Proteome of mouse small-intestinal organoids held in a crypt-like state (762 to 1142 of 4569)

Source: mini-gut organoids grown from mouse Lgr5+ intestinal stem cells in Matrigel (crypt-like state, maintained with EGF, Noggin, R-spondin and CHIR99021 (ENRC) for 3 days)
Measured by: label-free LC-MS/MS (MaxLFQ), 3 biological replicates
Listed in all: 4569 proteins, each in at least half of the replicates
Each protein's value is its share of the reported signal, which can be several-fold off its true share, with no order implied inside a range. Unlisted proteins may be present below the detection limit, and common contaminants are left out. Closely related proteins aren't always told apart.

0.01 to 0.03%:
Gene	Name
Abcb1a	ATP-dependent translocase ABCB1
Abcf1	ATP-binding cassette sub-family F member 1
Abcf2	ATP-binding cassette sub-family F member 2
Acad9	Complex I assembly factor ACAD9, mitochondrial
Acadm	Medium-chain specific acyl-CoA dehydrogenase, mitochondrial
Acot9/Acot10	Acyl-coenzyme A thioesterase 9, mitochondrial
Acsl3	Fatty acid CoA ligase Acsl3
Acss1	Acetyl-coenzyme A synthetase 2-like, mitochondrial
Actr1a	Alpha-centractin
Adh5	Alcohol dehydrogenase class-3
Adsl	Adenylosuccinate lyase
Adss2	Adenylosuccinate synthetase isozyme 2
Afdn	Afadin
Afg3l2	Mitochondrial inner membrane m-AAA protease component AFG3L2
Agps	Alkyldihydroxyacetonephosphate synthase, peroxisomal
Ahcyl1	S-adenosylhomocysteine hydrolase-like protein 1
Ahsa1	Activator of 90 kDa heat shock protein ATPase homolog 1
Aimp2	Aminoacyl tRNA synthase complex-interacting multifunctional protein 2
Akr1b8	Aldose reductase-related protein 2
Akr7a2	Aflatoxin B1 aldehyde reductase member 2
Aldh1a1	Aldehyde dehydrogenase 1A1
Aldh1l1	Cytosolic 10-formyltetrahydrofolate dehydrogenase
Aldh3a2	Aldehyde dehydrogenase family 3 member A2
Aldh5a1	Succinate-semialdehyde dehydrogenase, mitochondrial
Ang4	Angiogenin-4
Anxa10	Annexin A10
Ap2a2	AP-2 complex subunit alpha-2
Apex1	DNA repair nuclease/redox regulator APEX1
Api5	Apoptosis inhibitor 5
Arf4	ADP-ribosylation factor 4
Arhgap1	Rho GTPase-activating protein 1
Arpc5	Actin-related protein 2/3 complex subunit 5
Asl	Argininosuccinate lyase
Atl3	Atlastin-3
Atp13a1	Endoplasmic reticulum transmembrane helix translocase
Atp2b1	Plasma membrane calcium-transporting ATPase 1
Atp5f1e	ATP synthase F(1) complex subunit epsilon, mitochondrial
Atp5if1	ATPase inhibitor, mitochondrial
Atp5mf	ATP synthase F(0) complex subunit f, mitochondrial
Atp5mk	ATP synthase F(0) complex subunit k, mitochondrial
Atp5pf	ATP synthase peripheral stalk subunit F6, mitochondrial
Atp6v1b2	V-type proton ATPase subunit B, brain isoform
Atrx	Transcriptional regulator ATRX
B4galnt2	Beta-1,4 N-acetylgalactosaminyltransferase 2
Banf1	Barrier-to-autointegration factor
Baz1b	Tyrosine-protein kinase BAZ1B
Bclaf1	Bcl-2-associated transcription factor 1
Blmh	Bleomycin hydrolase
Btf3	Transcription factor BTF3
Bub3	Mitotic checkpoint protein BUB3
Bzw2	eIF5-mimic protein 1
Cacybp	Calcyclin-binding protein
Camk2d	Calcium/calmodulin-dependent protein kinase type II subunit delta
Capn1	Calpain-1 catalytic subunit
Capza1	F-actin-capping protein subunit alpha-1
Cars1	Cysteine--tRNA ligase, cytoplasmic
Cbx5	Chromobox protein homolog 5
Ccar1	Cell division cycle and apoptosis regulator protein 1
Ccar2	Cell cycle and apoptosis regulator protein 2
Ccdc47	PAT complex subunit CCDC47
Cd2ap	CD2-associated protein
Cdc37	Hsp90 co-chaperone Cdc37
Cdc5l	Cell division cycle 5-like protein
Cdk1	Cyclin-dependent kinase 1
Cenpv	Centromere protein V
Ces2c	Acylcarnitine hydrolase
Chchd3	MICOS complex subunit Mic19
Chmp4b	Charged multivesicular body protein 4b
Clic6	Chloride intracellular channel protein 6
Clint1	Clathrin interactor 1
Cluh	Clustered mitochondria protein homolog
Cmas	N-acylneuraminate cytidylyltransferase
Cmpk1	UMP-CMP kinase
Cndp2	Cytosolic non-specific dipeptidase
Cnpy2	Protein canopy homolog 2
Coro1b	Coronin-1B
Cox6a1	Cytochrome c oxidase subunit 6A1, mitochondrial
Cox6b1	Cytochrome c oxidase subunit 6B1
Cox7a2	Cytochrome c oxidase subunit 7A2, mitochondrial
Cpox	Oxygen-dependent coproporphyrinogen-III oxidase, mitochondrial
Csnk2a1	Casein kinase II subunit alpha
Ctbp2	C-terminal-binding protein 2
Ctps1	CTP synthase 1
Ctsb	Cathepsin B
Ctsd	Cathepsin D
Ctsz	Cathepsin Z
Cyfip1	Cytoplasmic FMR1-interacting protein 1
Dad1	Dolichyl-diphosphooligosaccharide--protein glycosyltransferase subunit DAD1
Dap3	Small ribosomal subunit protein mS29
Dazap1	DAZ-associated protein 1
Dbnl	Drebrin-like protein
Dctn1	Dynactin subunit 1
Ddx18	ATP-dependent RNA helicase DDX18
Ddx19a	ATP-dependent RNA helicase DDX19A
Ddx39a	ATP-dependent RNA helicase DDX39A
Ddx6	Probable ATP-dependent RNA helicase DDX6
Decr1	2,4-dienoyl-CoA reductase [(3E)-enoyl-CoA-producing], mitochondrial
Defa16/Defa8/Defa7/…	Alpha-defensin 16
Dek	Protein DEK
Dhrs1	Dehydrogenase/reductase SDR family member 1
Dnajb11	DnaJ homolog subfamily B member 11
Dnm1l	Dynamin-1-like protein
Dnm2	Dynamin-2
Dnpep	Aspartyl aminopeptidase
Dync1i2	Cytoplasmic dynein 1 intermediate chain 2
Ech1	Delta(3,5)-Delta(2,4)-dienoyl-CoA isomerase, mitochondrial
Eci1	Enoyl-CoA delta isomerase 1, mitochondrial
Ecpas	Proteasome adapter and scaffold protein ECM29
Ehhadh	Peroxisomal bifunctional enzyme
Eif1/Eif1b	Eukaryotic translation initiation factor 1
Eif1ax/Eif1a	Eukaryotic translation initiation factor 1A, X-chromosomal
Eif2a	Eukaryotic translation initiation factor 2A
Eif3d	Eukaryotic translation initiation factor 3 subunit D
Eif3e	Eukaryotic translation initiation factor 3 subunit E
Eif3f	Eukaryotic translation initiation factor 3 subunit F
Eif3g	Eukaryotic translation initiation factor 3 subunit G
Eif3h	Eukaryotic translation initiation factor 3 subunit H
Eif3i	Eukaryotic translation initiation factor 3 subunit I
Eif3m	Eukaryotic translation initiation factor 3 subunit M
Eif4e	Eukaryotic translation initiation factor 4E
Eif4h	Eukaryotic translation initiation factor 4H
Eif5	Eukaryotic translation initiation factor 5
Emc1	ER membrane protein complex subunit 1
Eml4	Echinoderm microtubule-associated protein-like 4
Epb41l2	Band 4.1-like protein 2
Eps8l2	Epidermal growth factor receptor kinase substrate 8-like protein 2
Eral1	GTPase Era, mitochondrial
Ergic1	Endoplasmic reticulum-Golgi intermediate compartment protein 1
Erp29	Endoplasmic reticulum resident protein 29
Etf1	Eukaryotic peptide chain release factor subunit 1
Ewsr1	RNA-binding protein EWS
Faf2	FAS-associated factor 2
Farsa	Phenylalanine--tRNA ligase alpha subunit
Fau	Ubiquitin-like FUBI-ribosomal protein eS30 fusion protein
Fen1	Flap endonuclease 1
Fkbp3	Peptidyl-prolyl cis-trans isomerase FKBP3
Fubp1	Far upstream element-binding protein 1
Gale	UDP-glucose 4-epimerase
Galk1	Galactokinase
Gcat	2-amino-3-ketobutyrate coenzyme A ligase, mitochondrial
Gfm1	Elongation factor G, mitochondrial
Glg1	Golgi apparatus protein 1
Glo1	Lactoylglutathione lyase
Glod4	Glyoxalase domain-containing protein 4
Glrx3	Glutaredoxin-3
Gna11	Guanine nucleotide-binding protein subunit alpha-11
Gnai2	Guanine nucleotide-binding protein G(i) subunit alpha-2
Gnb2	Guanine nucleotide-binding protein G(I)/G(S)/G(T) subunit beta-2
Gng12	Guanine nucleotide-binding protein G(I)/G(S)/G(O) subunit gamma-12
Gpa33	Cell surface A33 antigen
Gspt1	Eukaryotic peptide chain release factor GTP-binding subunit ERF3A
Gtf2i	General transcription factor II-I
Gtpbp4	GTP-binding protein 4
Gusb	Beta-glucuronidase
H2-K1	H-2 class I histocompatibility antigen, K-B alpha chain
Hars1	Histidine--tRNA ligase, cytoplasmic
Hcfc1	Host cell factor 1
Hdac1	Histone deacetylase 1
Hint1	Adenosine 5'-monophosphoramidase HINT1
Hmga1	High mobility group protein HMG-I/HMG-Y
Hmgn2	Non-histone chromosomal protein HMG-17
Hnrnpll	Heterogeneous nuclear ribonucleoprotein L-like
Hnrnpul1	Heterogeneous nuclear ribonucleoprotein U-like protein 1
Hp1bp3	Heterochromatin protein 1-binding protein 3
Hprt1	Hypoxanthine-guanine phosphoribosyltransferase
Hspa1b/Hspa1a	Heat shock 70 kDa protein 1B
Ide	Insulin-degrading enzyme
Ik	Protein Red
Ilf2	Interleukin enhancer-binding factor 2
Ilf3	Interleukin enhancer-binding factor 3
Impa1	Inositol monophosphatase 1
Inca1	Protein INCA1
Ipo7	Importin-7
Iqgap2	Ras GTPase-activating-like protein IQGAP2
Itga6	Integrin alpha-6
Itgb4	Integrin beta-4
Khdrbs1	KH domain-containing, RNA-binding, signal transduction-associated protein 1
Kif3b	Kinesin-like protein KIF3B
Kpna2	Importin subunit alpha-1
Krt20	Keratin, type I cytoskeletal 20
Lamp1	Lysosome-associated membrane glycoprotein 1
Lamp2	Lysosome-associated membrane glycoprotein 2
Larp1	La-related protein 1
Lgals3bp	Galectin-3-binding protein
Lman2	Vesicular integral-membrane protein VIP36
Lrba	Lipopolysaccharide-responsive and beige-like anchor protein
Lss	Lanosterol synthase
Luc7l2	Putative RNA-binding protein Luc7-like 2
Lyar	Cell growth-regulating nucleolar protein
M6pr	Cation-dependent mannose-6-phosphate receptor
Magoh/Magohb	Protein mago nashi homolog
Man2a1	Alpha-mannosidase 2
Maoa	Amine oxidase [flavin-containing] A
Map2k1	Dual specificity mitogen-activated protein kinase kinase 1
Map4	Microtubule-associated protein 4
Mapk3	Mitogen-activated protein kinase 3
Mapre1	Microtubule-associated protein RP/EB family member 1
Marcksl1	MARCKS-related protein
Mecr	Enoyl-[acyl-carrier-protein] reductase, mitochondrial
Mif	Macrophage migration inhibitory factor
Mogs	Mannosyl-oligosaccharide glucosidase
Mri1	Methylthioribose-1-phosphate isomerase
Mrpl15	Large ribosomal subunit protein uL15m
Mrpl37	Large ribosomal subunit protein mL37
Mrps22	Small ribosomal subunit protein mS22
Mrps27	Small ribosomal subunit protein mS27
Mrps30	Large ribosomal subunit protein mL65
Mrps35	Small ribosomal subunit protein mS35
Mrps5	Small ribosomal subunit protein uS5m
Mtap	S-methyl-5'-thioadenosine phosphorylase
Mtatp8	ATP synthase F(0) complex subunit 8
Mtdh	Protein LYRIC
Mtrex	Exosome RNA helicase MTR4
Mydgf	Myeloid-derived growth factor
Myo1b	Unconventional myosin-Ib
Myo1c	Unconventional myosin-Ic
Myo5b	Unconventional myosin-Vb
Naa15	N-alpha-acetyltransferase 15, NatA auxiliary subunit
Nampt	Nicotinamide phosphoribosyltransferase
Nans	N-acetylneuraminate-9-phosphate synthase
Nap1l4	Nucleosome assembly protein 1-like 4
Napa	Alpha-soluble NSF attachment protein
Nat10	RNA cytidine acetyltransferase
Ncapd2	Condensin complex subunit 1
Ncln	BOS complex subunit NCLN
Ndufa10	NADH dehydrogenase [ubiquinone] 1 alpha subcomplex subunit 10, mitochondrial
Ndufa12	NADH dehydrogenase [ubiquinone] 1 alpha subcomplex subunit 12
Ndufa13	NADH dehydrogenase [ubiquinone] 1 alpha subcomplex subunit 13
Ndufab1	Acyl carrier protein, mitochondrial
Ndufb4	NADH dehydrogenase [ubiquinone] 1 beta subcomplex subunit 4
Ndufv2	NADH dehydrogenase [ubiquinone] flavoprotein 2, mitochondrial
Niban2	Protein Niban 2
Noc3l	Nucleolar complex protein 3 homolog
Nsf	Vesicle-fusing ATPase
Nsfl1c	NSFL1 cofactor p47
Nup98	Nuclear pore complex protein Nup98-Nup96
Ociad2	OCIA domain-containing protein 2
Odr4	Protein odr-4 homolog
Ogt	UDP-N-acetylglucosamine--peptide N-acetylglucosaminyltransferase 110 kDa subunit
Opa1	Dynamin-like GTPase OPA1, mitochondrial
Otub1	Ubiquitin thioesterase OTUB1
Pafah1b3	Platelet-activating factor acetylhydrolase IB subunit alpha1
Paics	Bifunctional phosphoribosylaminoimidazole carboxylase/phosphoribosylaminoimidazole succinocarboxamide synthetase
Pdcd11	Protein RRP5 homolog
Pdlim5	PDZ and LIM domain protein 5
Pdxdc1	Pyridoxal-dependent decarboxylase domain-containing protein 1
Pfas	Phosphoribosylformylglycinamidine synthase
Pgam5	Serine/threonine-protein phosphatase PGAM5, mitochondrial
Pgrmc1	Membrane-associated progesterone receptor component 1
Pgrmc2	Membrane-associated progesterone receptor component 2
Pigr	Polymeric immunoglobulin receptor
Pmpca	Mitochondrial-processing peptidase subunit alpha
Pnn	Pinin
Pnpt1	Polyribonucleotide nucleotidyltransferase 1, mitochondrial
Polr2b	DNA-directed RNA polymerase II subunit RPB2
Ppif	Peptidyl-prolyl cis-trans isomerase F, mitochondrial
Ppm1g	Protein phosphatase 1G
Ppp1cb	Serine/threonine-protein phosphatase PP1-beta catalytic subunit
Prdx5	Peroxiredoxin-5, mitochondrial
Prkar2a	cAMP-dependent protein kinase type II-alpha regulatory subunit
Prpf40a	Pre-mRNA-processing factor 40 homolog A
Prpf6	Pre-mRNA-processing factor 6
Prxl2a	Peroxiredoxin-like 2A
Psma4	Proteasome subunit alpha type-4
Psmb1	Proteasome subunit beta type-1
Psmb2	Proteasome subunit beta type-2
Psmb4	Proteasome subunit beta type-4
Psmb6	Proteasome subunit beta type-6
Psmb7	Proteasome subunit beta type-7
Psmd4	26S proteasome non-ATPase regulatory subunit 4
Psmd8	26S proteasome non-ATPase regulatory subunit 8
Psme1	Proteasome activator complex subunit 1
Ptbp3	Polypyrimidine tract-binding protein 3
Ptcd3	Small ribosomal subunit protein mS39
Ptms	Parathymosin
Ptrh2	Peptidyl-tRNA hydrolase 2, mitochondrial
Puf60	Poly(U)-binding-splicing factor PUF60
Pycard	Apoptosis-associated speck-like protein containing a CARD
Pycr2	Pyrroline-5-carboxylate reductase 2
Pygb	Glycogen phosphorylase, brain form
Rab10	Ras-related protein Rab-10
Rab18	Ras-related protein Rab-18
Rab5c	Ras-related protein Rab-5C
Rab8a	Ras-related protein Rab-8A
Rap1b	Ras-related protein Rap-1b
Raver1	Ribonucleoprotein PTB-binding 1
Rbbp4	Histone-binding protein RBBP4
Rbm25	RNA-binding protein 25
Rbm39	RNA-binding protein 39
Rbm47	RNA-binding protein 47
Rbm8a	RNA-binding protein 8A
Rpl22l1	Ribosomal protein eL22-like 1
Rpl36	Large ribosomal subunit protein eL36
Rpl38	Large ribosomal subunit protein eL38
Rps21	Small ribosomal subunit protein eS21
Rps24	Small ribosomal subunit protein eS24
Rrm1	Ribonucleoside-diphosphate reductase large subunit
Rrp12	RRP12-like protein
Rtn3	Reticulon-3
RTRAF	RNA transcription, translation and transport factor protein
Sacm1l	Phosphatidylinositol-3-phosphatase SAC1
Sae1	SUMO-activating enzyme subunit 1
Safb	Scaffold attachment factor B1
Samm50	Sorting and assembly machinery component 50 homolog
Sap18	Histone deacetylase complex subunit SAP18
Sar1b	Small COPII coat GTPase SAR1B
Sarnp	SAP domain-containing ribonucleoprotein
Sdhc	Succinate dehydrogenase cytochrome b560 subunit, mitochondrial
Sec13	Protein SEC13 homolog
Sec22b	Vesicle-trafficking protein SEC22b
Sec23b	Protein transport protein Sec23B
Sec61b	Protein transport protein Sec61 subunit beta
Sec63	Translocation protein SEC63 homolog
Selenbp1/Selenbp2	Methanethiol oxidase
Septin11	Septin-11
Septin9	Septin-9
Sf1	Splicing factor 1
Sf3a3	Splicing factor 3A subunit 3
Sgpl1	Sphingosine-1-phosphate lyase 1
Sh3gl1	Endophilin-A2
Slc25a10	Mitochondrial dicarboxylate carrier
Slc25a11	Mitochondrial 2-oxoglutarate/malate carrier protein
Slc25a4	ADP/ATP translocase 1
Smarca4	SWI/SNF-related matrix-associated actin-dependent regulator of chromatin subfamily A member 4
Smarcc1	SWI/SNF complex subunit SMARCC1
Smu1	WD40 repeat-containing protein SMU1
Snrnp40	U5 small nuclear ribonucleoprotein 40 kDa protein
Snrpa1	U2 small nuclear ribonucleoprotein A'
Snrpb/Snrpn	Small nuclear ribonucleoprotein-associated protein B
Snrpd1	Small nuclear ribonucleoprotein Sm D1
Snrpe	Small nuclear ribonucleoprotein E
Snrpf	Small nuclear ribonucleoprotein F
Snu13	NHP2-like protein 1
Snw1	SNW domain-containing protein 1
Snx2	Sorting nexin-2
Soat1	Sterol O-acyltransferase 1
Sorbs2	Sorbin and SH3 domain-containing protein 2
Spcs2	Signal peptidase complex subunit 2
Spr	Sepiapterin reductase
Srp68	Signal recognition particle subunit SRP68
Srrm1	Serine/arginine repetitive matrix protein 1
Srsf5	Serine/arginine-rich splicing factor 5
Ssr1	Translocon-associated protein subunit alpha
Strap	Serine-threonine kinase receptor-associated protein
Stt3b	Dolichyl-diphosphooligosaccharide--protein glycosyltransferase subunit STT3B
Sumo2	Small ubiquitin-related modifier 2
Tcof1	Treacle protein
Tgm2	Protein-glutamine gamma-glutamyltransferase 2
Thop1	Thimet oligopeptidase
Timm50	Mitochondrial import inner membrane translocase subunit TIM50
Tm9sf2	Transmembrane 9 superfamily member 2
Tm9sf3	Transmembrane 9 superfamily member 3
Tmed2	Transmembrane emp24 domain-containing protein 2
Tmed9	Transmembrane emp24 domain-containing protein 9
Tmod3	Tropomodulin-3
Tomm22	Mitochondrial import receptor subunit TOM22 homolog
Tomm40	Mitochondrial import receptor subunit TOM40 homolog
Tpp2	Tripeptidyl-peptidase 2
Tsfm	Elongation factor Ts, mitochondrial
Tuba4a	Tubulin alpha-4A chain
Tubb2b	Tubulin beta-2B chain
Txnrd1	Thioredoxin reductase 1, cytoplasmic
U2af2	Splicing factor U2AF 65 kDa subunit
U2surp	U2 snRNP-associated SURP motif-containing protein
Uba2	SUMO-activating enzyme subunit 2
Ubap2l	Ubiquitin-associated protein 2-like
Ube2v1	Ubiquitin-conjugating enzyme E2 variant 1
Uchl5	Ubiquitin carboxyl-terminal hydrolase isozyme L5
Ugp2	UTP--glucose-1-phosphate uridylyltransferase
Uhrf1	E3 ubiquitin-protein ligase UHRF1
Umps	Uridine 5'-monophosphate synthase
Uso1	General vesicular transport factor p115
Usp38	Ubiquitin carboxyl-terminal hydrolase 38
Usp5	Ubiquitin carboxyl-terminal hydrolase 5
Vapb	Vesicle-associated membrane protein-associated protein B
Vasp	Vasodilator-stimulated phosphoprotein
Vat1	Synaptic vesicle membrane protein VAT-1 homolog
Wdr43	WD repeat-containing protein 43
Xpnpep1	Xaa-Pro aminopeptidase 1
Xrn2	5'-3' exoribonuclease 2
Yars1	Tyrosine--tRNA ligase, cytoplasmic